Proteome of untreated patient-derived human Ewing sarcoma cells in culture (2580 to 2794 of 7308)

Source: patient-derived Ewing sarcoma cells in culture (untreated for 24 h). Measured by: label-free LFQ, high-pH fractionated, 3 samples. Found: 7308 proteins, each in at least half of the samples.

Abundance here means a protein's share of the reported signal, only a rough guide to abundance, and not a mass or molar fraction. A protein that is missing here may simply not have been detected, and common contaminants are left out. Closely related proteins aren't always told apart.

{"symbol": "STK38", "abundance (ppm)": 36}
{"symbol": "MYOM2", "abundance (ppm)": 36}
{"symbol": "MAP4K4", "abundance (ppm)": 36}
{"symbol": "TAPBP", "abundance (ppm)": 36}
{"symbol": "CUTA", "abundance (ppm)": 36}
{"symbol": "FECH", "abundance (ppm)": 36}
{"symbol": "ARHGEF18", "abundance (ppm)": 36}
{"symbol": "CC2D1B", "abundance (ppm)": 36}
{"symbol": "RNASEH2A", "abundance (ppm)": 36}
{"symbol": "PPP4R1", "abundance (ppm)": 36}
{"symbol": "GPR107", "abundance (ppm)": 36}
{"symbol": "NUP54", "abundance (ppm)": 36}
{"symbol": "VPS26B", "abundance (ppm)": 36}
{"symbol": "CLPB", "abundance (ppm)": 36}
{"symbol": "PYCR3", "abundance (ppm)": 36}
{"symbol": "BAX", "abundance (ppm)": 36}
{"symbol": "MTHFD1L", "abundance (ppm)": 36}
{"symbol": "SFXN3", "abundance (ppm)": 36}
{"symbol": "LSM6", "abundance (ppm)": 36}
{"symbol": "DHX37", "abundance (ppm)": 36}
{"symbol": "HS2ST1", "abundance (ppm)": 36}
{"symbol": "GPM6B", "abundance (ppm)": 36}
{"symbol": "MRPS22", "abundance (ppm)": 36}
{"symbol": "TXLNG", "abundance (ppm)": 36}
{"symbol": "LAS1L", "abundance (ppm)": 36}
{"symbol": "MRPS9", "abundance (ppm)": 36}
{"symbol": "PLA2G4A", "abundance (ppm)": 36}
{"symbol": "EIF4EBP1", "abundance (ppm)": 36}
{"symbol": "RAB31", "abundance (ppm)": 36}
{"symbol": "APOOL", "abundance (ppm)": 36}
{"symbol": "NPTN", "abundance (ppm)": 36}
{"symbol": "RTF1", "abundance (ppm)": 36}
{"symbol": "SHC1", "abundance (ppm)": 36}
{"symbol": "NBN", "abundance (ppm)": 36}
{"symbol": "ADAM9", "abundance (ppm)": 36}
{"symbol": "CLPP", "abundance (ppm)": 36}
{"symbol": "HACD3", "abundance (ppm)": 36}
{"symbol": "NECAP2", "abundance (ppm)": 35}
{"symbol": "C1QBP", "abundance (ppm)": 35}
{"symbol": "NENF", "abundance (ppm)": 35}
{"symbol": "NCK1", "abundance (ppm)": 35}
{"symbol": "P3H3", "abundance (ppm)": 35}
{"symbol": "SEC24D", "abundance (ppm)": 35}
{"symbol": "PHF6", "abundance (ppm)": 35}
{"symbol": "PBRM1", "abundance (ppm)": 35}
{"symbol": "PHF8", "abundance (ppm)": 35}
{"symbol": "POGZ", "abundance (ppm)": 35}
{"symbol": "RB1", "abundance (ppm)": 35}
{"symbol": "STX4", "abundance (ppm)": 35}
{"symbol": "IAH1", "abundance (ppm)": 35}
{"symbol": "INTS13", "abundance (ppm)": 35}
{"symbol": "HSPA2", "abundance (ppm)": 35}
{"symbol": "CHMP1B", "abundance (ppm)": 35}
{"symbol": "COMMD8", "abundance (ppm)": 35}
{"symbol": "MMS19", "abundance (ppm)": 35}
{"symbol": "LARP4", "abundance (ppm)": 35}
{"symbol": "LRATD2", "abundance (ppm)": 35}
{"symbol": "VPS25", "abundance (ppm)": 35}
{"symbol": "UBE2C", "abundance (ppm)": 35}
{"symbol": "TACC3", "abundance (ppm)": 35}
{"symbol": "MPI", "abundance (ppm)": 35}
{"symbol": "STAT5B", "abundance (ppm)": 35}
{"symbol": "MED23", "abundance (ppm)": 35}
{"symbol": "LYPLA1", "abundance (ppm)": 35}
{"symbol": "RHOB", "abundance (ppm)": 35}
{"symbol": "PI4K2B", "abundance (ppm)": 35}
{"symbol": "CPEB2", "abundance (ppm)": 35}
{"symbol": "RBBP6", "abundance (ppm)": 35}
{"symbol": "SCYL1", "abundance (ppm)": 35}
{"symbol": "HECTD1", "abundance (ppm)": 35}
{"symbol": "RLIG1", "abundance (ppm)": 35}
{"symbol": "PRKACB", "abundance (ppm)": 35}
{"symbol": "RMDN1", "abundance (ppm)": 35}
{"symbol": "MRPL21", "abundance (ppm)": 34}
{"symbol": "ARID2", "abundance (ppm)": 34}
{"symbol": "PIK3R4", "abundance (ppm)": 34}
{"symbol": "PKN1", "abundance (ppm)": 34}
{"symbol": "PSME4", "abundance (ppm)": 34}
{"symbol": "PEX19/DCAF8", "abundance (ppm)": 34}
{"symbol": "IMPACT", "abundance (ppm)": 34}
{"symbol": "CYB5B", "abundance (ppm)": 34}
{"symbol": "NIT1", "abundance (ppm)": 34}
{"symbol": "ATP6AP1", "abundance (ppm)": 34}
{"symbol": "CRELD2", "abundance (ppm)": 34}
{"symbol": "PEX11B", "abundance (ppm)": 34}
{"symbol": "FANCI", "abundance (ppm)": 34}
{"symbol": "CTBP2", "abundance (ppm)": 34}
{"symbol": "LANCL2", "abundance (ppm)": 34}
{"symbol": "CBS", "abundance (ppm)": 34}
{"symbol": "SBNO1", "abundance (ppm)": 34}
{"symbol": "PAPOLA", "abundance (ppm)": 34}
{"symbol": "PALLD", "abundance (ppm)": 34}
{"symbol": "LLPH", "abundance (ppm)": 34}
{"symbol": "GTF2B", "abundance (ppm)": 34}
{"symbol": "DHCR7", "abundance (ppm)": 34}
{"symbol": "GSPT2", "abundance (ppm)": 34}
{"symbol": "HIBADH", "abundance (ppm)": 34}
{"symbol": "PNO1", "abundance (ppm)": 34}
{"symbol": "CNOT10", "abundance (ppm)": 34}
{"symbol": "MCMBP", "abundance (ppm)": 34}
{"symbol": "ZNF598", "abundance (ppm)": 34}
{"symbol": "PARVA", "abundance (ppm)": 34}
{"symbol": "RAB8B", "abundance (ppm)": 34}
{"symbol": "GNL1", "abundance (ppm)": 34}
{"symbol": "NF1", "abundance (ppm)": 34}
{"symbol": "ALDH4A1", "abundance (ppm)": 34}
{"symbol": "CHD3", "abundance (ppm)": 34}
{"symbol": "LIX1L", "abundance (ppm)": 34}
{"symbol": "CHD1", "abundance (ppm)": 34}
{"symbol": "UQCRH/UQCRHL", "abundance (ppm)": 34}
{"symbol": "DCK", "abundance (ppm)": 34}
{"symbol": "NCDN", "abundance (ppm)": 34}
{"symbol": "ADPGK", "abundance (ppm)": 34}
{"symbol": "SV2A", "abundance (ppm)": 34}
{"symbol": "SLC39A14", "abundance (ppm)": 34}
{"symbol": "LAMTOR5", "abundance (ppm)": 34}
{"symbol": "LSM8", "abundance (ppm)": 33}
{"symbol": "RPRD2", "abundance (ppm)": 33}
{"symbol": "FNBP4", "abundance (ppm)": 33}
{"symbol": "UBQLN4", "abundance (ppm)": 33}
{"symbol": "POLR2G", "abundance (ppm)": 33}
{"symbol": "SPCS2", "abundance (ppm)": 33}
{"symbol": "NCBP2", "abundance (ppm)": 33}
{"symbol": "ABCD3", "abundance (ppm)": 33}
{"symbol": "PPCS", "abundance (ppm)": 33}
{"symbol": "ADRB3", "abundance (ppm)": 33}
{"symbol": "NMI", "abundance (ppm)": 33}
{"symbol": "VPS39", "abundance (ppm)": 33}
{"symbol": "NUDT1", "abundance (ppm)": 33}
{"symbol": "FNBP1L", "abundance (ppm)": 33}
{"symbol": "ATP5MK", "abundance (ppm)": 33}
{"symbol": "MAN2B1", "abundance (ppm)": 33}
{"symbol": "OCRL", "abundance (ppm)": 33}
{"symbol": "GNA14", "abundance (ppm)": 33}
{"symbol": "TUBB4A", "abundance (ppm)": 33}
{"symbol": "CMBL", "abundance (ppm)": 33}
{"symbol": "POLR1B", "abundance (ppm)": 33}
{"symbol": "BLM", "abundance (ppm)": 33}
{"symbol": "RBM12B", "abundance (ppm)": 33}
{"symbol": "ASH2L", "abundance (ppm)": 33}
{"symbol": "CDK9", "abundance (ppm)": 33}
{"symbol": "SLC29A1", "abundance (ppm)": 33}
{"symbol": "COPZ1", "abundance (ppm)": 33}
{"symbol": "LRRC8C", "abundance (ppm)": 33}
{"symbol": "POLD4", "abundance (ppm)": 33}
{"symbol": "NT5DC3", "abundance (ppm)": 33}
{"symbol": "DIS3L2", "abundance (ppm)": 33}
{"symbol": "DDX20", "abundance (ppm)": 33}
{"symbol": "PIGK", "abundance (ppm)": 33}
{"symbol": "DCAKD", "abundance (ppm)": 33}
{"symbol": "SPCS3", "abundance (ppm)": 33}
{"symbol": "ARMT1", "abundance (ppm)": 33}
{"symbol": "PAF1", "abundance (ppm)": 33}
{"symbol": "SH3GLB1", "abundance (ppm)": 33}
{"symbol": "EZH2", "abundance (ppm)": 33}
{"symbol": "CLUH", "abundance (ppm)": 33}
{"symbol": "NOL11", "abundance (ppm)": 33}
{"symbol": "CHLSN", "abundance (ppm)": 33}
{"symbol": "LRSAM1", "abundance (ppm)": 33}
{"symbol": "DAP3", "abundance (ppm)": 33}
{"symbol": "RNF214", "abundance (ppm)": 33}
{"symbol": "GTF2F1", "abundance (ppm)": 33}
{"symbol": "PARP4", "abundance (ppm)": 33}
{"symbol": "MTA1", "abundance (ppm)": 33}
{"symbol": "RPRD1B", "abundance (ppm)": 33}
{"symbol": "MICOS10", "abundance (ppm)": 33}
{"symbol": "GTF2F2", "abundance (ppm)": 33}
{"symbol": "ALCAM", "abundance (ppm)": 33}
{"symbol": "FLYWCH2", "abundance (ppm)": 33}
{"symbol": "ABCA8", "abundance (ppm)": 32}
{"symbol": "TTC28", "abundance (ppm)": 32}
{"symbol": "VPS33A", "abundance (ppm)": 32}
{"symbol": "KIF14", "abundance (ppm)": 32}
{"symbol": "SAMHD1", "abundance (ppm)": 32}
{"symbol": "PAPSS2", "abundance (ppm)": 32}
{"symbol": "FIS1", "abundance (ppm)": 32}
{"symbol": "TMEM205", "abundance (ppm)": 32}
{"symbol": "PPIL4", "abundance (ppm)": 32}
{"symbol": "AUP1", "abundance (ppm)": 32}
{"symbol": "TELO2", "abundance (ppm)": 32}
{"symbol": "NUDCD3", "abundance (ppm)": 32}
{"symbol": "HELLS", "abundance (ppm)": 32}
{"symbol": "TPBG", "abundance (ppm)": 32}
{"symbol": "PIH1D1", "abundance (ppm)": 32}
{"symbol": "CCNB1", "abundance (ppm)": 32}
{"symbol": "MYO18A", "abundance (ppm)": 32}
{"symbol": "NUDCD2", "abundance (ppm)": 32}
{"symbol": "MRPL15", "abundance (ppm)": 32}
{"symbol": "AGA", "abundance (ppm)": 32}
{"symbol": "OSGEP", "abundance (ppm)": 32}
{"symbol": "GALE", "abundance (ppm)": 32}
{"symbol": "BROX", "abundance (ppm)": 32}
{"symbol": "MRPL44", "abundance (ppm)": 32}
{"symbol": "NDUFB7", "abundance (ppm)": 32}
{"symbol": "RPS29", "abundance (ppm)": 32}
{"symbol": "ARL2", "abundance (ppm)": 32}
{"symbol": "HMBS", "abundance (ppm)": 32}
{"symbol": "BRD8", "abundance (ppm)": 32}
{"symbol": "CUL4A", "abundance (ppm)": 32}
{"symbol": "BIRC6", "abundance (ppm)": 32}
{"symbol": "ITPRID2", "abundance (ppm)": 32}
{"symbol": "PANX1", "abundance (ppm)": 32}
{"symbol": "DDX10", "abundance (ppm)": 32}
{"symbol": "GGA1", "abundance (ppm)": 32}
{"symbol": "PEA15", "abundance (ppm)": 32}
{"symbol": "PPIP5K2", "abundance (ppm)": 32}
{"symbol": "MTHFR", "abundance (ppm)": 32}
{"symbol": "RPAP1", "abundance (ppm)": 32}
{"symbol": "ZC3H18", "abundance (ppm)": 32}
{"symbol": "ELOA", "abundance (ppm)": 31}
{"symbol": "PAPPA", "abundance (ppm)": 31}
{"symbol": "PRXL2A", "abundance (ppm)": 31}
{"symbol": "BMS1", "abundance (ppm)": 31}
{"symbol": "DRAP1", "abundance (ppm)": 31}
{"symbol": "PTBP3", "abundance (ppm)": 31}